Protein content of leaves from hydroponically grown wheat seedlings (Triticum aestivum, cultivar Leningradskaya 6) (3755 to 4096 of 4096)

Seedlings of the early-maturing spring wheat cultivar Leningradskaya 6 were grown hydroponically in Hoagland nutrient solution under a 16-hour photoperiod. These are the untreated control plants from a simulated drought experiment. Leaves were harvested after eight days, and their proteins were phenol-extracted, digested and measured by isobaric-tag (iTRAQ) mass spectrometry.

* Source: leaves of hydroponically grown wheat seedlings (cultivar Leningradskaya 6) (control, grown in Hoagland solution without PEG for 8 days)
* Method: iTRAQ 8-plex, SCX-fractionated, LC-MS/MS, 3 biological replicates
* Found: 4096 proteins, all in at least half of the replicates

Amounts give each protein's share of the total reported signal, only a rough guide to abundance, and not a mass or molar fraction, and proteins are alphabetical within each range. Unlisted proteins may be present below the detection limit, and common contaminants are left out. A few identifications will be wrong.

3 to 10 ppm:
* A0A3B5YVL7 – Peptidase M24 domain-containing protein
* A0A3B5ZZA0 – Hyaluronan/mRNA-binding protein domain-containing protein
* A0A3B6ASX5 – BSD domain-containing protein
* A0A3B6B741 – Anthocyanin 5-aromatic acyltransferase
* A0A3B6BXN9 – Glycosyltransferase
* A0A3B6C0B5 – sulfate adenylyltransferase
* A0A3B6DKT0 – RCC1-like domain-containing protein
* A0A3B6EAZ3 – Uncharacterized protein
* A0A3B6EH65 – Protein translocase subunit SecA
* A0A3B6FX24 – Pyridoxal phosphate homeostasis protein
* A0A3B6GPT0 – Photosystem II CP47 reaction center protein
* A0A3B6HN28 – Serine aminopeptidase S33 domain-containing protein
* A0A3B6KF42 – Histone H2A
* A0A3B6KJS7 – Uncharacterized protein
* A0A3B6LIG6 – quinolinate synthase
* A0A3B6LUX9 – SCP domain-containing protein
* A0A3B6LWN3 – Alpha-mannosidase
* A0A3B6MI93 – Photosystem II protein D1
* A0A3B6MUW2 – Pyruvate dehydrogenase E1 component subunit beta
* A0A3B6PF71 – Uncharacterized protein
* A0A3B6PHC2 – Lil3 protein
* A0A3B6RJI6 – ATP synthase epsilon chain chloroplastic
* A0A3B6RLI0 – Uncharacterized protein
* A0A3B6SJX3 – PsbP C-terminal domain-containing protein
* A0A3B6TNQ3 – malate dehydrogenase
* ASN3 – Asparagine synthetase [glutamine-hydrolyzing]
* bahd3 – Putative feruloyl transferase
* CAMPLR22A2D_LOCUS1882 – Chalcone--flavanone isomerase
* CAMPLR22A2D_LOCUS2334 – Genome assembly chromosome: II
* CAMPLR22A2D_LOCUS4572 – Genome assembly chromosome: II
* LOC100136993 – Starch synthase catalytic domain-containing protein
* LOC123041914 – Plastid lipid-associated protein/fibrillin conserved domain-containing protein
* LOC123043863 – NAD(P)-binding domain-containing protein
* LOC123044401 – C2 domain-containing protein
* LOC123044991 – NADP-dependent oxidoreductase domain-containing protein
* LOC123046121 – 3-hydroxyacyl-[acyl-carrier-protein] dehydratase
* LOC123046536 – glucose-6-phosphate 1-epimerase
* LOC123047161 – V-type proton ATPase subunit D
* LOC123047756 – Cytochrome b5 heme-binding domain-containing protein
* LOC123050078 – Uncharacterized protein
* LOC123051280 – Carboxypeptidase
* LOC123054920 – 4-hydroxy-tetrahydrodipicolinate synthase
* LOC123058109 – Peroxidase
* LOC123060912 – Negatively light-regulated protein
* LOC123061736 – Methyltransferase type 11 domain-containing protein
* LOC123061985 – NADH dehydrogenase [ubiquinone] flavoprotein 2 mitochondrial
* LOC123062153 – Hemimethylated DNA-binding domain-containing protein
* LOC123062407 – RanBP2-type domain-containing protein
* LOC123069600 – histidinol-phosphatase
* LOC123071116 – ATP synthase subunit alpha
* LOC123074630 – Methyltransferase type 11 domain-containing protein
* LOC123075434 – Cytochrome c domain-containing protein
* LOC123077229 – Uncharacterized protein
* LOC123077397 – DEAD-box ATP-dependent RNA helicase 20
* LOC123077557 – Aminotransferase class I/classII domain-containing protein
* LOC123078301 – ATP-dependent Clp protease proteolytic subunit
* LOC123079246 – Clu domain-containing protein
* LOC123079970 – Extradiol ring-cleavage dioxygenase class III enzyme subunit B domain-containing protein
* LOC123080239 – Obg-like ATPase 1
* LOC123080591 – RRM domain-containing protein
* LOC123080930 – Beta-fructofuranosidase insoluble isoenzyme 4
* LOC123081580 – Uncharacterized protein
* LOC123085605 – S1 motif domain-containing protein
* LOC123086106 – ubiquitinyl hydrolase 1
* LOC123086537 – Peroxidase
* LOC123086831 – NADP-dependent oxidoreductase domain-containing protein
* LOC123087252 – F1N21.17
* LOC123087590 – NAD-dependent epimerase/dehydratase domain-containing protein
* LOC123087671 – 30S ribosomal protein S6 alpha chloroplastic
* LOC123090867 – NADH dehydrogenase [ubiquinone] iron-sulfur protein 1 mitochondrial
* LOC123091686 – 2-carboxy-D-arabinitol-1-phosphatase
* LOC123091799 – UDP-arabinopyranose mutase
* LOC123092569 – ATP synthase subunit b' chloroplastic
* LOC123092990 – Mitochondrial processing peptidase beta subunit
* LOC123093856 – Dual specificity protein phosphatase 4
* LOC123094044 – Clp R domain-containing protein
* LOC123094951 – NAD(P)H dehydrogenase (quinone)
* LOC123096343 – Peroxidase
* LOC123098019 – Beta-galactosidase
* LOC123098555 – Uncharacterized protein
* LOC123099009 – NAC-A/B domain-containing protein
* LOC123099076 – Dual specificity protein phosphatase 4
* LOC123099269 – Alanine--tRNA ligase
* LOC123100024 – NAD(P)H dehydrogenase (quinone)
* LOC123102323 – Peptidase M20 dimerisation domain-containing protein
* LOC123103589 – Uncharacterized protein
* LOC123104206 – NAD(P)-binding domain-containing protein
* LOC123104335 – Pyruvate dehydrogenase E1 component subunit beta
* LOC123105079 – UDP-glucose 6-dehydrogenase
* LOC123105734 – Thylakoid soluble phosphoprotein TSP9
* LOC123106153 – Clp R domain-containing protein
* LOC123110116 – Malate dehydrogenase
* LOC123110504 – PII protein
* LOC123111014 – Dihydrolipoamide acetyltransferase component of pyruvate dehydrogenase complex
* LOC123111946 – Aspartyl aminopeptidase
* LOC123112619 – Pyruvate dehydrogenase E1 component subunit beta
* LOC123112821 – Photolyase/cryptochrome alpha/beta domain-containing protein
* LOC123113821 – Chlorophyll a-b binding protein chloroplastic
* LOC123113896 – Remorin C-terminal domain-containing protein
* LOC123119828 – Uncharacterized protein
* LOC123122034 – Enoyl reductase (ER) domain-containing protein
* LOC123122065 – Carbohydrate kinase PfkB domain-containing protein
* LOC123122147 – Uncharacterized protein
* LOC123123295 – Cytochrome b5 heme-binding domain-containing protein
* LOC123123396 – Glycosyltransferase
* LOC123123714 – AAA+ ATPase domain-containing protein
* LOC123124787 – SHSP domain-containing protein
* LOC123127335 – RRM domain-containing protein
* LOC123128566 – YbaK/aminoacyl-tRNA synthetase-associated domain-containing protein
* LOC123128676 – Histone H2B
* LOC123128716 – Uncharacterized protein
* LOC123128742 – Clu domain-containing protein
* LOC123129079 – Divinyl chlorophyllide a 8-vinyl-reductase chloroplastic
* LOC123131673 – DExH-box ATP-dependent RNA helicase DExH12
* LOC123132255 – W2 domain-containing protein
* LOC123132412 – Sulfurtransferase
* LOC123134978 – Uncharacterized protein
* LOC123135007 – Uncharacterized protein
* LOC123135381 – Rhodanese domain-containing protein
* LOC123135407 – Ubiquitin-like domain-containing protein
* LOC123136903 – Proline-rich family protein
* LOC123137711 – tripeptidyl-peptidase II
* LOC123138043 – Peptidase A1 domain-containing protein
* LOC123138106 – W2 domain-containing protein
* LOC123138434 – YbaK/aminoacyl-tRNA synthetase-associated domain-containing protein
* LOC123138923 – Dehydrin
* LOC123140856 – Mitochondrial-processing peptidase subunit alpha
* LOC123141981 – Dehydrin
* LOC123142901 – Protein disulfide-isomerase
* LOC123143086 – RuBisCO large subunit-binding protein subunit beta chloroplastic
* LOC123143170 – Histone H2B
* LOC123144044 – Clp R domain-containing protein
* LOC123144728 – coproporphyrinogen oxidase
* LOC123144901 – ATP-dependent Clp protease proteolytic subunit
* LOC123145557 – UspA domain-containing protein
* LOC123146022 – Enoyl reductase (ER) domain-containing protein
* LOC123146174 – CBS domain-containing protein
* LOC123147405 – Acetyltransferase component of pyruvate dehydrogenase complex
* LOC123147771 – HMA domain-containing protein
* LOC123147926 – PABS domain-containing protein
* LOC123148114 – 3-hydroxyisobutyryl-CoA hydrolase
* LOC123148373 – DCD domain-containing protein
* LOC123148753 – Peroxidase
* LOC123148838 – Histone H2A
* LOC123149262 – fructose-bisphosphatase
* LOC123149303 – Peptidase A1 domain-containing protein
* LOC123150795 – RRM domain-containing protein
* LOC123151596 – Uncharacterized protein
* LOC123152080 – Uncharacterized protein
* LOC123155889 – AAA+ ATPase domain-containing protein
* LOC123156046 – 3-oxoacyl-[acyl-carrier-protein] synthase
* LOC123158916 – GBF-interacting protein 1 N-terminal domain-containing protein
* LOC123159577 – Beta-galactosidase
* LOC123161229 – Inositol polyphosphate multikinase
* LOC123163859 – Thylakoid membrane protein slr0575
* LOC123165141 – Peroxidase
* LOC123165750 – Carbohydrate kinase PfkB domain-containing protein
* LOC123167699 – AB hydrolase-1 domain-containing protein
* LOC123168509 – AAA+ ATPase domain-containing protein
* LOC123169267 – Uncharacterized protein
* LOC123172617 – RRM domain-containing protein
* LOC123180060 – 7 8-dihydroneopterin aldolase
* LOC123180315 – Agenet domain-containing protein
* LOC123181558 – chitinase
* LOC123181609 – Altered inheritance of mitochondria protein 32
* LOC123181657 – K Homology domain-containing protein
* LOC123181924 – Mitochondrial proton/calcium exchanger protein
* LOC123181969 – Pyruvate phosphate dikinase
* LOC123182160 – fructose-bisphosphatase
* LOC123182461 – Transcription elongation factor spt6
* LOC123187295 – oxoglutarate dehydrogenase (succinyl-transferring)
* LOC123188137 – C2 domain-containing protein
* LOC123188534 – Protein kinase domain-containing protein
* LOC123189277 – AAA+ ATPase domain-containing protein
* LOC123189546 – Protein-L-isoaspartate O-methyltransferase
* LOC123189649 – 6 7-dimethyl-8-ribityllumazine synthase
* LOC123190341 – Subtilisin-like protease
* LOC123190539 – beta-glucosidase
* LOC123191140 – 3-isopropylmalate dehydrogenase
* NHO1-2B – glycerol kinase
* Pr-1-16 – Pathogenesis-related protein 1-16
* Q56TP4 – Xyloglucan endotransglucosylase/hydrolase
* TRAES_3BF003100010CFD_c1 – Chorismate mutase
* TRAES_3BF065800050CFD_c1 – NADP-dependent oxidoreductase domain-containing protein
* TRAES_3BF075800110CFD_c1 – Glycylpeptide N-tetradecanoyltransferase
* TRAES_3BF092700010CFD_c1 – Lysosomal Pro-X carboxypeptidase
* VP5-A – H(+)-exporting diphosphatase

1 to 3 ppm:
* 1-FEHw1 – Fructan 1-exohydrolase w1
* A0A3B5XV99 – Uncharacterized protein
* A0A3B5ZW39 – Mitochondrial proton/calcium exchanger protein
* A0A3B5ZZX2 – Chlorophyll a-b binding protein chloroplastic
* A0A3B6A3D9 – DnaJ homolog subfamily C member 2
* A0A3B6C8P4 – Protein-L-isoaspartate O-methyltransferase
* A0A3B6CA10 – ATP-dependent Clp protease proteolytic subunit
* A0A3B6FKR5 – Importin N-terminal domain-containing protein
* A0A3B6GZW9 – Plant heme peroxidase family profile domain-containing protein
* A0A3B6MT32 – lactoylglutathione lyase
* A0A3B6TBJ9 – FAD/NAD(P)-binding domain-containing protein
* CAMPLR22A2D_LOCUS3755 – ATP-dependent Clp protease proteolytic subunit
* LOC123044568 – MI domain-containing protein
* LOC123045651 – Aldose 1-epimerase
* LOC123045906 – La protein 1
* LOC123046945 – Carboxypeptidase
* LOC123046965 – Uncharacterized protein
* LOC123046986 – Molybdopterin biosynthesis protein CNX1
* LOC123047288 – S-methyl-5-thioribose kinase
* LOC123054632 – (S)-2-hydroxy-acid oxidase
* LOC123054776 – Carboxypeptidase
* LOC123054822 – Molybdopterin biosynthesis protein CNX1
* LOC123054967 – Vacuolar ATP synthase subunit D
* LOC123057839 – Dirigent protein
* LOC123061743 – Phospholipase A1
* LOC123061812 – Threonine synthase
* LOC123062187 – Peroxidase
* LOC123063162 – Uncharacterized protein
* LOC123063293 – MGS-like domain-containing protein
* LOC123077532 – Uncharacterized protein
* LOC123077903 – Importin N-terminal domain-containing protein
* LOC123079285 – Lysosomal Pro-X carboxypeptidase
* LOC123079304 – Peroxidase
* LOC123079860 – Uricase
* LOC123080445 – glutathione transferase
* LOC123082825 – SKP1-like protein
* LOC123085767 – Ycf54-like protein
* LOC123085962 – RRM domain-containing protein
* LOC123086170 – Beta-adaptin-like protein
* LOC123086296 – RRM domain-containing protein
* LOC123087132 – peptidylprolyl isomerase
* LOC123088310 – Uncharacterized protein
* LOC123090897 – Glutamate decarboxylase
* LOC123091621 – non-reducing end alpha-L-arabinofuranosidase
* LOC123092005 – RRM domain-containing protein
* LOC123095594 – FAD/NAD(P)-binding domain-containing protein
* LOC123096711 – RRM domain-containing protein
* LOC123097035 – Splicing factor U2af large subunit
* LOC123097214 – RRM domain-containing protein
* LOC123097574 – Ycf54-like protein
* LOC123099199 – Uncharacterized protein
* LOC123102010 – RRM domain-containing protein
* LOC123103210 – E1 ubiquitin-activating enzyme
* LOC123103747 – phenylalanine--tRNA ligase
* LOC123105314 – (S)-2-hydroxy-acid oxidase
* LOC123105950 – NAC-A/B domain-containing protein
* LOC123106901 – Uncharacterized protein
* LOC123111852 – glucan endo-1 3-beta-D-glucosidase
* LOC123112287 – Histidine kinase/HSP90-like ATPase domain-containing protein
* LOC123120948 – Fe-S metabolism associated domain-containing protein
* LOC123121680 – SET domain-containing protein
* LOC123122576 – PDZ domain-containing protein
* LOC123123326 – Chlorophyll a-b binding protein chloroplastic
* LOC123123515 – Alpha-mannosidase
* LOC123124642 – Uncharacterized protein
* LOC123127602 – Uncharacterized protein
* LOC123127688 – ATP-dependent Clp protease proteolytic subunit
* LOC123127923 – Pyruvate kinase
* LOC123128215 – Peptidase A1 domain-containing protein
* LOC123128383 – Starch synthase catalytic domain-containing protein
* LOC123128899 – Rho termination factor N-terminal domain-containing protein
* LOC123131624 – O-methyltransferase ZRP4
* LOC123137028 – RRM domain-containing protein
* LOC123138004 – Uncharacterized protein
* LOC123143060 – DExH-box ATP-dependent RNA helicase DExH12
* LOC123144703 – Uncharacterized protein
* LOC123144947 – Thylakoid lumenal protein TL20.3 chloroplastic
* LOC123145524 – BCNT-C domain-containing protein
* LOC123145845 – Dehydrin
* LOC123146468 – GBF-interacting protein 1 N-terminal domain-containing protein
* LOC123146866 – Uncharacterized protein
* LOC123147139 – 60S ribosomal protein L13
* LOC123148374 – J domain-containing protein
* LOC123148742 – Inositol polyphosphate multikinase
* LOC123150072 – Aldehyde dehydrogenase domain-containing protein
* LOC123151047 – Uncharacterized protein
* LOC123151938 – Multiple organellar RNA editing factor 8 chloroplastic/mitochondrial
* LOC123152667 – 7 8-dihydroneopterin aldolase
* LOC123154743 – Peptidase A1 domain-containing protein
* LOC123157015 – NAD-dependent epimerase/dehydratase domain-containing protein
* LOC123158361 – K Homology domain-containing protein
* LOC123160623 – fructose-bisphosphatase
* LOC123163290 – Gnk2-homologous domain-containing protein
* LOC123164002 – NAD-dependent epimerase/dehydratase domain-containing protein
* LOC123164340 – glutamate-1-semialdehyde 2 1-aminomutase
* LOC123165233 – GBF-interacting protein 1 N-terminal domain-containing protein
* LOC123165864 – K Homology domain-containing protein
* LOC123166805 – Allyl alcohol dehydrogenase-like protein
* LOC123168369 – Uncharacterized protein
* LOC123169885 – Aldehyde dehydrogenase domain-containing protein
* LOC123181626 – Pyruvate kinase
* LOC123187006 – Glycosyltransferase
* LOC123187728 – BSD domain-containing protein
* LOC123189414 – Aldose 1-epimerase
* LOC123189737 – Isocitrate dehydrogenase
* LOC123189890 – 3-hydroxyacyl-[acyl-carrier-protein] dehydratase
* LOC123190190 – Nitrogen regulatory protein P-II homolog
* LOC123190614 – Uncharacterized protein
* LOC123191009 – Glycosyl hydrolase family 32 N-terminal domain-containing protein
* LOC543193 – Protein-L-isoaspartate O-methyltransferase
* LOC543328 – phosphoenolpyruvate carboxylase
* PCM – Protein-L-isoaspartate O-methyltransferase
* TRAES_3BF068700080CFD_c1 – Peptidase M20 dimerisation domain-containing protein
* TRAES_3BF138600020CFD_c1 – 2-C-methyl-D-erythritol 4-phosphate cytidylyltransferase

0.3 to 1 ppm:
* A0A3B6A390 – ATP-dependent Clp protease proteolytic subunit
* A0A3B6H136 – ABC transporter domain-containing protein
* A0A3B6JLQ0 – Serine aminopeptidase S33 domain-containing protein
* A0A3B6JQ97 – N-acetyltransferase domain-containing protein
* LOC100037645 – Delta tonoplast intrinsic protein TIP2
* LOC123043469 – Amine oxidase
* LOC123052694 – ribose-5-phosphate isomerase
* LOC123054738 – NAD-dependent epimerase/dehydratase domain-containing protein
* LOC123060232 – Ribosomal protein S7 domain-containing protein
* LOC123061416 – AAA+ ATPase domain-containing protein
* LOC123077234 – Ribosomal protein S7 domain-containing protein
* LOC123079679 – ABC transporter domain-containing protein
* LOC123080319 – Rhodanese domain-containing protein
* LOC123087320 – Aminopeptidase
* LOC123089755 – Uncharacterized protein
* LOC123091437 – Uncharacterized protein
* LOC123093756 – 50S ribosomal protein L5 chloroplastic
* LOC123095652 – Aminopeptidase
* LOC123095938 – Adenylyl cyclase-associated protein
* LOC123096412 – Abscisic stress-ripening protein
* LOC123103328 – Plastid lipid-associated protein/fibrillin conserved domain-containing protein
* LOC123106162 – Uncharacterized protein
* LOC123111506 – Uncharacterized protein
* LOC123124009 – RRM domain-containing protein
* LOC123130221 – Histone H2A
* LOC123131559 – Protein disulfide-isomerase
* LOC123133571 – Histone H2A
* LOC123145494 – DCD domain-containing protein
* LOC123150290 – T-complex protein 1 subunit alpha
* LOC123151170 – RRM domain-containing protein
* LOC123155540 – RRM domain-containing protein
* LOC123155652 – Dihydrolipoamide acetyltransferase component of pyruvate dehydrogenase complex
* LOC123156779 – T-complex protein 1 subunit alpha
* LOC123164225 – RRM domain-containing protein
* LOC123164974 – T-complex protein 1 subunit alpha
* LOC123165277 – 60S acidic ribosomal protein P3
* LOC123182031 – HMA domain-containing protein
* LOC123183261 – J domain-containing protein
* LOC123191112 – Peptidase A1 domain-containing protein
* Q6QU78 – Delta tonoplast intrinsic protein TIP2
* TRAES_3BF117500070CFD_c1 – ABC transporter domain-containing protein